**SEMA4D (Semaphorin-4D), Homo sapiens**

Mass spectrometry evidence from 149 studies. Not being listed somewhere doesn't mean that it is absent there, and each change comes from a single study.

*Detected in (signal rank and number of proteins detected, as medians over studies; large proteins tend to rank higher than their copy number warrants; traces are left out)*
- SK-MEL-28 cells; no. 1100 of 11000 (1 study)
- anterior lens capsule; no. 1000 of 5500 (1 study)
- iPSC-derived cortical neurons; no. 1400 of 4600 (1 study)
- cerebrospinal fluid; no. 760 of 1200 (3 studies, 590 to 1000)
- CD8+ CAR-T cells; no. 1800 of 6400 (1 study)
- iPSC-derived neurons; no. 1900 of 6900 (3 studies, 1200 to 2900)
- induced neurons; no. 1800 of 6500 (2 studies, 1200 to 2400)
- Kasumi-1 cells; no. 1500 of 4300 (2 studies, 370 to 2600)
- head and neck squamous cell carcinoma tumor; no. 2200 of 9200 (1 study)
- perirhinal cortex; no. 1600 of 4900 (1 study)
- MOLT-4 cells; no. 1700 of 5600 (2 studies, 1300 to 2200)
- induced regulatory T cells; no. 1400 of 3500 (1 study)
- white matter; no. 2000 of 6900 (1 study)
- CD8+ T cell clones; no. 1300 of 2800 (1 study)
- CA1 region of hippocampus; no. 1800 of 5300 (1 study)
- T-ALL cells; no. 2200 of 7500 (1 study)
- cerebral cortex; no. 1900 of 5600 (3 studies, 1700 to 2300)
- platelets; no. 1500 of 3500 (3 studies, 1100 to 2500)
- temporal lobe; no. 1600 of 3800 (1 study)
- colorectal cancer organoid cells; no. 1500 of 3000 (1 study)
- activated CD4+ T cells; no. 1600 of 3400 (1 study)
- prefrontal cortex; no. 2500 of 8500 (1 study)
- frontal cortex; no. 1800 of 3900 (4 studies, 1300 to 2700)
- CD4+CCR6+ T cells; no. 2000 of 5000 (1 study)
- medulla oblongata; no. 1600 of 2900 (1 study)
- naive T cells; no. 2200 of 5400 (1 study)
- occipital cortex; no. 1900 of 3800 (1 study)
- CD8+ T cells; no. 1600 of 2900 (1 study)
- LOUCY cells; no. 1900 of 3600 (1 study)
- memory T cells; no. 2300 of 5500 (1 study)
- MOLT-16 cells; no. 1800 of 3400 (1 study)
- ALL-SIL cells; no. 1800 of 3300 (1 study)
- HSB-2 cells; no. 1900 of 3300 (1 study)
- hippocampus; no. 2200 of 4200 (3 studies, 1700 to 2800)
- T cells; no. 2200 of 4200 (4 studies, 1300 to 2700)
- neutrophils; no. 2200 of 3900 (2 studies, 1200 to 3100)
- cerebellum; no. 2100 of 3600 (2 studies, 1900 to 2200)
- KG-1a cells; no. 2800 of 6000 (1 study)
- CD4+ T cells; no. 3200 of 7700 (2 studies, 2900 to 3500)
- CCRF-CEM cells; no. 2200 of 3600 (1 study)
- peripheral blood mononuclear cells; no. 3000 of 6300 (3 studies, 2200 to 3100)
- embryoid bodies; no. 3700 of 9500 (1 study)
- Ishikawa cells; no. 3100 of 6800 (1 study)
- MUTZ-3 cells; no. 2500 of 4200 (1 study)
- U-937 cells; no. 2800 of 5100 (2 studies, 1500 to 4000)
- temporal cortex; no. 2700 of 4800 (2 studies, 2400 to 3000)
- KBM-7 cells; no. 3500 of 7500 (1 study)
- P12-ICHIKAWA cells; no. 2300 of 3300 (1 study)
- NALM-6 cells; no. 3600 of 8100 (1 study)
- kidney cortex; no. 3200 of 6200 (1 study)
- hippocampal graft (Homo sapiens with Mus musculus); no. 3500 of 7600 (1 study)
- CD4+ CAR-T cells; no. 2900 of 5100 (1 study)
- entorhinal cortex; no. 2800 of 4800 (1 study)
- parietal cortex; no. 2500 of 3700 (1 study)
- tonsil; no. 3000 of 5000 (1 study)
- embryonic stem cells; no. 4100 of 9300 (2 studies, 3900 to 4300)
- Jurkat cells; no. 3800 of 7500 (8 studies, middle half 3400 to 4300)
- blood neutrophils; no. 3100 of 5000 (1 study)
- induced pluripotent stem cells; no. 3800 of 7300 (7 studies, 1100 to 5000)
- monocyte-derived macrophages; no. 2900 of 4300 (1 study)
- kidney tubulointerstitium; no. 3800 of 6800 (1 study)
- UT-7 cells; no. 3700 of 5900 (1 study)
- cerebral organoids; no. 4100 of 6800 (2 studies, 3500 to 4700)
- AML cells; no. 3900 of 6300 (2 studies, 3600 to 4300)
- mesenchymal stem cells; no. 4300 of 7500 (1 study)
- lymphoma cell lines; no. 4800 of 9100 (1 study)
- MM.1S cells; no. 4100 of 6800 (5 studies, 2500 to 4600)
- A673 cells; no. 4000 of 6300 (1 study)
- KG-1 cells; no. 3900 of 6000 (1 study)
- renal proximal tubular epithelial cells; no. 4500 of 7500 (1 study)
- renal proximal tubular epithelial cells (Homo sapiens with BK polyomavirus); no. 4700 of 7500 (1 study)
- RKO cells; no. 4700 of 7000 (1 study)
- HCT116 cells; no. 4800 of 7400 (1 study)
- MCF7 and T47D cells; no. 4900 of 7400 (1 study)
- foreskin fibroblasts; no. 5400 of 9000 (1 study)
- Merkel cell carcinoma xenograft tumor (Homo sapiens with Mus musculus); no. 6000 of 11000 (1 study)
- Huh7 cells; no. 4900 of 7200 (1 study)
- SH-SY5Y cells; no. 5600 of 9400 (2 studies, 5200 to 6000)
- HT-1080 cells; no. 5500 of 8900 (1 study)
- iPSC-derived cardiomyocytes; no. 6300 of 11000 (1 study)
- colorectal tumor; no. 6300 of 10000 (1 study)
- iPSC-derived dopaminergic neurons; no. 6100 of 8800 (1 study)
- NCI-H660 cells; no. 6500 of 9500 (1 study)
- MDA-MB-468 cells; no. 7200 of 11000 (1 study)

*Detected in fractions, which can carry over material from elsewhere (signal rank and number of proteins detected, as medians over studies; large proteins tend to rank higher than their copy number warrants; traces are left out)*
- CD4+ T cells, cell surface; no. 21 of 420 (1 study)
- SUP-B15 cells, cell surface; no. 63 of 2300 (1 study)
- KOPN-8 cells, cell surface; no. 61 of 2100 (1 study)
- HF-TERT fibroblasts, cell surface (Homo sapiens with human cytomegalovirus); no. 55 of 1700 (1 study)
- REH cells, cell surface; no. 100 of 2300 (1 study)
- B-ALL cell lines, cell surface; no. 59 of 750 (1 study)
- SEM cells, cell surface; no. 110 of 2400 (1 study)
- plasma cells, cell surface; no. 130 of 3500 (1 study)
- MIA PaCa-2 cells, cell surface; no. 87 of 1300 (1 study)
- EBV B lymphoblastoid cells, cell surface; no. 130 of 2700 (1 study)
- B cells, cell surface (Homo sapiens with Human gammaherpesvirus 4); no. 53 of 410 (1 study)
- B cells, cell surface; no. 51 of 380 (1 study)
- TOM-1 cells, cell surface; no. 150 of 2300 (1 study)
- THP-1 cells, cell surface; no. 75 of 540 (1 study)
- BV-173 cells, cell surface; no. 170 of 2500 (1 study)
- monocytes, cell surface; no. 93 of 500 (1 study)
- HaCaT cells, cell surface; no. 180 of 1100 (1 study)
- CD14+ monocytes, cell surface; no. 120 of 500 (1 study)
- RKO cells, culture medium; no. 270 of 2200 (1 study)
- BEL-1 cells, cell surface; no. 320 of 2300 (1 study)
- PANC-1 cells, cell surface; no. 280 of 1400 (1 study)
- RS4;11 cells, cell surface; no. 390 of 2600 (1 study)
- hippocampus, lysis buffer extract; no. 550 of 4300 (1 study)
- ARH-77 cells, cell surface; no. 460 of 2500 (1 study)
- MIA PaCa-2 cells, culture medium; no. 310 of 1100 (1 study)
- SH-SY5Y cells, cell surface; no. 480 of 2300 (1 study)
- MM.1S cells, cell surface; no. 580 of 2900 (1 study)
- platelets, secretome; no. 480 of 1900 (1 study)
- hippocampus, RIPA buffer extract; no. 830 of 4200 (1 study)
- RPMI 8226 cells, cell surface; no. 850 of 3400 (1 study)
- pancreatic cancer cell lines, cell surface; no. 950 of 3600 (1 study)
- colorectal cancer organoids, culture medium; no. 1100 of 3700 (1 study)
- SW480 cells, culture medium; no. 1200 of 5100 (1 study)

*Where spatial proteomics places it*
- plasma membrane; HCC827 cells, NCI-H322 cells, HEK293 cells, iNeurons

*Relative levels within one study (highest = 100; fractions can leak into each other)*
- biliary tract cancer cell lines 100, haematopoietic and lymphoid cancer cell lines 81, large intestine cancer cell lines 80, endometrium cancer cell lines 80, down to skin cancer cell lines 23
- HCC1187 cells 100, MCF7 cells 80, LCC2 cells 73, HCC1937 cells 67, down to BT-549 cells 31
- CAL-51 cells 100, SUM149PT cells 82, MCF7 cells 78, HCC1419 cells 71, down to MDA-MB-157 cells 39
- HCC1937 cells 100, SUM185PE cells 54, MDA-MB-468 cells 50, HCC1599 cells 46, down to BT-549 cells 23
- embryonic stem cells 100, embryoid bodies 94, foreskin fibroblasts 51
- embryonic stem cells 100, embryoid bodies 77, foreskin fibroblasts 39
- SUP-B15 cells cell surface 100, REH cells cell surface 83, SEM cells cell surface 82, KOPN-8 cells cell surface 81, down to RS4;11 cells cell surface 5
- KG-1a cells 100, UT-7 cells 51, KG-1 cells 42, U-937 cells 39, down to SET-2 cells 9
- MOLT-17 cells 100, TALL-104 cells 88, MOLT-14 cells 86, MOLT-13 cells 77, down to NALM-16 cells 14

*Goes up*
- primary B cells isolated from human peripheral blood and cultured | EBV infection (4 days) vs uninfected | 1.5x (n=3)
- primary B cells isolated from human peripheral blood and cultured | EBV infection (7 days) vs uninfected | 2x (n=3)
- primary B cells isolated from human peripheral blood and cultured | EBV infection (14 days) vs uninfected | 2.3x (n=3)
- primary B cells isolated from human peripheral blood and cultured | EBV infection (28 days) vs uninfected | 3x (n=3)
- human Calu-3 lung adenocarcinoma cells | alpha variant SARS-CoV-2 (7 days) vs not infected | 1.3x (n=3)
- newly synthesized secreted proteins in culture medium of patient-derived colon organoids | microsatellite stable colorectal cancer vs healthy colon | 22x (n=3)
- human neural stem cells differentiated in culture for 14 days vs human neural stem cells in culture | 14 days of differentiation (PBS) vs undifferentiated | 2.6x (n=3)
- FACS-sorted erythroid cells from in vitro differentiation of human CD34+ hematopoietic stem and progenitor cells | orthochromatic stage vs polychromatophilic stage | 2.3x (n=4)
- human iPSC-derived cells carrying doxycycline-inducible NGN2, cultured feeder-free | day 14 of neuronal induction vs undifferentiated iPSCs | 2.1x (n=3)
- human KOLF2.1J iPSCs differentiated into neurons in culture | day 10 of neuronal differentiation vs undifferentiated iPSCs | 2.3x (n=5)
- human KOLF2.1J iPSCs differentiated into neurons in culture | day 14 of neuronal differentiation vs undifferentiated iPSCs | 3.8x (n=5)
- human KOLF2.1J iPSCs differentiated into neurons in culture | day 21 of neuronal differentiation vs undifferentiated iPSCs | 4.2x (n=5)
- human KOLF2.1J iPSCs differentiated into neurons in culture | day 28 of neuronal differentiation vs undifferentiated iPSCs | 3.6x (n=5)
- human LUHMES cells differentiated towards neurons in culture | day 15 of differentiation vs day 0, wild type | quantified only in WT day 15 (n=3)
- in vitro polarized macrophages derived from blood monocytes of healthy donors | M1 polarization (LPS + IFN-gamma) vs M2 polarization (IL-4 + IL-13) | 5.3x (n=3)
- human OCI-Ly8 diffuse large B cell lymphoma cells | DOT1L inhibitor plus EZH2 inhibitor vs DMSO | 1.7x (n=4)
- human PANC-1 pancreatic cancer cells | RMC-7977 (168 h) vs DMSO | quantified only in RASi 168 h (n=3)

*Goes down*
- human ALL-SIL T-cell acute lymphoblastic leukemia cells | triciribine (6 h) vs DMSO (6 h) | 1.5x (n=4)
- secreted proteins in conditioned medium of cultured human cells | STM METTL3 inhibitor vs DMSO | 1.3x (n=4)
- embryoid bodies differentiated from human hi12 iPSCs vs human hi12 induced pluripotent stem cells | embryoid bodies vs iPSCs | 2.7x (n=3)
- embryoid bodies differentiated from human HS980 embryonic stem cells vs human HS980 embryonic stem cells | embryoid body differentiation vs undifferentiated stem cells | 1.3x (n=3)
- human HCT116 colorectal cancer cells | BRG1 knockout after 8 months vs early time point | 1.5x (n=2)
- human HCT116 cells with auxin-inducible degron-tagged UPF1 | auxin-induced UPF1 depletion (15 h) vs DMSO | 1.6x (n=5)
- human HCT116 cells with auxin-inducible degron-tagged UPF1 | auxin-induced UPF1 depletion (18 h) vs DMSO | 1.7x (n=5)
- human HCT116 cells with auxin-inducible degron-tagged UPF1 | auxin-induced UPF1 depletion (24 h) vs DMSO | 2.2x (n=4)
- cell surface of human HF-TERT fibroblasts infected with HCMV for 72 h | HCMV lacking UL148 and UL148D vs wild-type HCMV | 2.8x (n=2)
- human HT-1080 fibrosarcoma cells | elesclomol with CuCl2 vs vehicle (DMSO) | 1.6x (n=3)
- induced hepatocytes differentiated from human iPSCs in culture vs human induced pluripotent stem cells | induced hepatocytes vs iPSCs, both control | quantified only in iPSC control (n=5)
- H9 human embryonic stem cells differentiating into induced neurons by NGN2 induction | day 1 vs day 0 of neuronal differentiation | 2x (n=2)
- H9 human embryonic stem cells differentiating into induced neurons by NGN2 induction | day 2 vs day 0 of neuronal differentiation | 2x (n=2)
- H9 human embryonic stem cells differentiating into induced neurons by NGN2 induction | day 4 vs day 0 of neuronal differentiation | 2.6x (n=2)
- H9 human embryonic stem cells differentiating into induced neurons by NGN2 induction | day 6 vs day 0 of neuronal differentiation | 2.2x (n=2); this study has 3 more such comparisons
- human iPSC-derived NGN2-induced glial-free excitatory neurons (igNeurons) differentiated from iPSCs | day 40 neurons vs undifferentiated iPSCs | 1.8x (n=3)
- human iPSC-derived endothelial cells vs human induced pluripotent stem cells | iPSC-derived endothelial cells (day 21) vs undifferentiated iPSCs | quantified only in iPSC (n=3)
- human induced pluripotent stem cells differentiated into keratinocytes in culture | day 17 of differentiation vs day 0 | 1.7x (n=5)
- human KOLF2.1J iPSCs differentiated into neurons in culture | day 3 of neuronal differentiation vs undifferentiated iPSCs | 3.7x (n=5)
- human iPSC-derived (KOLF2.1J) neurons differentiated for 21 days | H1N1 (MOI 5, 5 days) vs mock infection | 2.2x (n=3)
- human iPSC-derived (KOLF2.1J) neurons differentiated for 21 days | HSV-1 (MOI 0.1, 5 days) vs mock infection | 2.9x (n=3)
- human iPSC-derived (KOLF2.1J) neurons differentiated for 21 days | HSV-1 (MOI 1, 5 days) vs mock infection | 2.7x (n=3)
- human KASUMI-10 acute lymphoblastic leukemia cells | triciribine (24 h) vs DMSO (24 h) | 1.4x (n=4)
- IL-2 expanded human MAIT cells isolated from blood and cultured | stimulation (anti-CD3/CD28, IL-12, IL-18, 18 h) vs IL-2 only | 1.7x (n=4)
- naive T cells from human blood, rested in culture for 24 h | PS-341 (bortezomib, 24 h) vs untreated | 28x (n=3)
- naive T cells from human blood, rested in culture for 24 h | cycloheximide plus PS-341 (24 h) vs untreated | 20x (n=3)
- human NCI-H1944 lung adenocarcinoma cells | IFN-γ (48 h) vs no IFN-γ, both with negative control siRNA | 1.6x (n=3)
- human NCI-H660 cells | compound T (48 h) vs DMSO | 1.8x (n=3)
- human PaTu-8902 pancreatic cancer cells | 500 nM brequinar (7 days) vs DMSO | 1.5x (n=3)
- human PaTu-8902 pancreatic cancer cells | 5 uM brequinar (7 days) vs DMSO | 2.6x (n=3)
- human induced pluripotent stem cell-derived retinal pigment epithelium monolayers | 12 h after enzymatic dissociation vs undissociated monolayer | 3.5x (n=3)
- human induced pluripotent stem cell-derived retinal pigment epithelium monolayers | 48 h after enzymatic dissociation vs undissociated monolayer | 1.6x (n=3)
- in vitro stimulated primary human T cells | chronic vs acute stimulation at day 6 | 2x (n=3)
- laser-microdissected grey matter of temporal cortex from human post-mortem brain | semantic dementia vs non-demented controls | 1.6x (n=22)
- human U251 glioblastoma cells under continuous temozolomide treatment | temozolomide for 6 days vs untreated | 2.6x (n=5)
- human U251 glioblastoma cells under continuous temozolomide treatment | temozolomide for 10 days vs untreated | 1.7x (n=5)
- human U251 glioblastoma cells under continuous temozolomide treatment | temozolomide for 13 days vs untreated | 1.6x (n=5)

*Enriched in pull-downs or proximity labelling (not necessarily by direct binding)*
- cell surface of human 293T cells | biotinylated glycoproteins vs non-biotinylated background, parental cells | 330x (n=4)
- cell surface of human 293T cells | biotinylated glycoproteins vs non-biotinylated background, TECPR2 mutant cells | 250x (n=4)
- RNA-binding protein pull-downs from human Jurkat T cells co-incubated with EVs from RBE cells | EV RNA-tagged pull-down vs control, 5 h co-incubation | quantified only in EV RNA 5 h (n=3)
- streptavidin pull-downs of newly synthesized extracellular matrix proteins from human NCI-H358 lung carcinoma cell tumoroids | Ac4GalNAz-labelled pull-down vs vehicle (DMSO) pull-down | quantified only in tumoroid Ac4GalNAz (n=4)

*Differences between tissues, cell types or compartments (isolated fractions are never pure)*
- Homo sapiens CD4+ T cells | membrane/organelle fraction vs cytosol, resting cells | 3.2x higher (n=3)
- cortical brain tissue of healthy adult humans | isolated cerebral vessels vs bulk cortical tissue | 4.8x lower (n=4)
- conditioned medium of human DiFi colorectal cancer cells | exomeres vs extracellular vesicle pellet, 2D culture | quantified only in Exomere 2D (n=3)
- conditioned medium of human DiFi colorectal cancer cells | supermeres vs extracellular vesicle pellet, 2D culture | quantified only in Supermere 2D (n=3)
- conditioned medium of human DiFi colorectal cancer cells | exomeres vs extracellular vesicle pellet, 3D culture | 12x higher (n=3)
- conditioned medium of human DiFi colorectal cancer cells | supermeres vs extracellular vesicle pellet, 3D culture | 14x higher (n=3)
- Homo sapiens | foreskin fibroblasts vs H9 embryonic stem cells | 1.9x lower (n=3)
- Homo sapiens | foreskin fibroblasts vs HS980 embryonic stem cells | 2.5x lower (n=3)
- extracellular vesicles from conditioned medium of human Jurkat cells | 100,000 g pellet vs 10,000 g pellet | 2.8x higher (n=3)

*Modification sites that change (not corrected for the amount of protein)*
- S788 phosphorylation (Q92854): human BL-2 Burkitt lymphoma cells | 30 min anti-IgM stimulation vs unstimulated, both with DMSO solvent | 2.2x higher (n=2)
- S788 phosphorylation (Q92854): human Jurkat T cells | activation for 15 min vs unstimulated | 2x higher (n=3)
- S788 phosphorylation (Q92854): human Jurkat T cells | activation for 6 h vs unstimulated | 2x higher (n=3)
- S788 phosphorylation (Q92854): human Jurkat T cells | activation for 18 h vs unstimulated | 2.7x higher (n=3)
- S788 phosphorylation (Q92854): human skin-derived mast cells cultured from skin | SCF (8 min) vs untreated | 2.9x lower (n=3)
- S788 phosphorylation (Q92854): human skin-derived mast cells cultured from foreskin tissue | SCF (8 min) vs untreated | 2.9x lower (n=3)
- S788 phosphorylation (Q92854): human SW-480 colorectal adenocarcinoma cells | LB-100 (4 µM, 12 h) vs untreated | 2.1x lower (n=4)
- S798 phosphorylation (Q92854): human skin-derived mast cells cultured from skin | SCF (8 min) vs untreated | quantified only in SCF 8 min (n=3)
- S798 phosphorylation (Q92854): human skin-derived mast cells cultured from skin | SCF (30 min) vs untreated | quantified only in SCF 30 min (n=3)
- S798 phosphorylation (Q92854): human skin-derived mast cells cultured from foreskin tissue | SCF (8 min) vs untreated | quantified only in SCF 8 min (n=3)
- S798 phosphorylation (Q92854): human skin-derived mast cells cultured from foreskin tissue | SCF (30 min) vs untreated | quantified only in SCF 30 min (n=3)
- S833 phosphorylation (Q92854): human Jurkat T cells | activation for 15 min vs unstimulated | 1.9x higher (n=3)
- S833 phosphorylation (Q92854): human Jurkat T cells | activation for 6 h vs unstimulated | 1.8x higher (n=3)
- S833 phosphorylation (Q92854): human Jurkat T cells | activation for 18 h vs unstimulated | 1.9x higher (n=3)
- S857 phosphorylation (Q92854): washed blood platelets from healthy adult volunteers | CRP-XL (10 µg/ml, 5 min) vs resting | 1.5x lower (n=5)
- S857 phosphorylation (Q92854): human skin-derived mast cells cultured from skin | SCF (8 min) vs untreated | quantified only in SCF 8 min (n=3)
- S857 phosphorylation (Q92854): human skin-derived mast cells cultured from skin | SCF (30 min) vs untreated | quantified only in SCF 30 min (n=3)
- S857 phosphorylation (Q92854): human skin-derived mast cells cultured from foreskin tissue | SCF (8 min) vs untreated | quantified only in SCF 8 min (n=3)
- S857 phosphorylation (Q92854): human skin-derived mast cells cultured from foreskin tissue | SCF (30 min) vs untreated | quantified only in SCF 30 min (n=3)